PRSS2, Trypsin-2 in Homo sapiens

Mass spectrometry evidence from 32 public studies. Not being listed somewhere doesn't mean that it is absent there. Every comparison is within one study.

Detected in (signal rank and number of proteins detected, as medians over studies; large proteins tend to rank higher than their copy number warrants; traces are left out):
exocrine pancreas [rank 10 of 5800 (2 studies)]
pancreas [rank 42 of 2600 (7 studies, 13 to 120)]
stool [rank 17 of 370 (1 study)]
pancreatic islets [rank 78 of 4700 (3 studies, 72 to 140)]
stool microbiome (microbial community with Homo sapiens) [rank 33 of 720 (1 study)]
feces [rank 35 of 610 (1 study)]
bile duct [rank 140 of 4600 (1 study)]
feces (microbial community with Homo sapiens) [rank 62 of 500 (4 studies, 21 to 120)]
exocrine pancreas parenchyma [rank 140 of 2500 (1 study)]
pancreatic stroma [rank 230 of 2000 (1 study)]
gut microbiome (microbial community with Homo sapiens) [rank 160 of 790 (1 study)]
pancreatic tumor [rank 650 of 7600 (3 studies, 98 to 1300)]
appendix [rank 340 of 2000 (1 study)]
seminal vesicle [rank 660 of 1800 (1 study)]
pancreatic tumor epithelium [rank 940 of 3200 (1 study)]
pancreatic tumor stroma [rank 1100 of 1900 (1 study)]
PSN1 cells [rank 2500 of 8900 (1 study)]
KM12SM cells [rank 3000 of 6700 (1 study)]
pancreatic neuroendocrine neoplasm [rank 4000 of 7000 (1 study)]

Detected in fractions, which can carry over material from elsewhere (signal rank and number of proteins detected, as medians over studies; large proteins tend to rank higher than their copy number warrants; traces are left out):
feces, insoluble pellet (microbial community with Homo sapiens) [rank 15 of 67 (1 study)]
pancreatic cancer cells, culture medium [rank 71 of 1300 (1 study)]
pancreatic cancer stem cells, culture medium [rank 170 of 1400 (1 study)]

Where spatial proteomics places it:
nucleus (UniProt gives secreted and extracellular space) [NCI-H727 cells]

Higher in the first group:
postoperative leakage vs no leakage, day 1 after surgery — postoperative abdominal drain fluid from patients after pancreatic surgery — 9.4× (n=14)
postoperative leakage vs no leakage, day 3 after surgery — postoperative abdominal drain fluid from patients after pancreatic surgery — 10× (n=14)

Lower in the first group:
neoplastic parenchyma vs histologically healthy acinar parenchyma — microdissected parenchymal regions of pancreas from pancreatic ductal adenocarcinoma patients — 24× (n=9)
hepatocellular carcinoma vs intrahepatic cholangiocarcinoma on normal liver — fresh-frozen tumour tissue from patients with liver or bile duct cancers — 2.4× (n=6)
acinar cell carcinoma vs normal — formalin-fixed paraffin-embedded pancreas tissue from people — 2.3× (n=9)
pancreatoblastoma vs normal — formalin-fixed paraffin-embedded pancreas tissue from people — 4.6× (n=9)
pancreatic ductal adenocarcinoma vs normal — formalin-fixed paraffin-embedded pancreas tissue from people — 100× (n=9)
JNJ-64619178 plus indisulam (96 h) vs DMSO — human PSN1 pancreatic cancer cells — 1.6× (n=8)

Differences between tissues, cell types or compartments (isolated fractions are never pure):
ductal organoids vs exocrine tissue — Homo sapiens — 8.1× lower (n=2)
islets vs exocrine tissue, non-pregnant — Homo sapiens — 6.8× lower (n=6)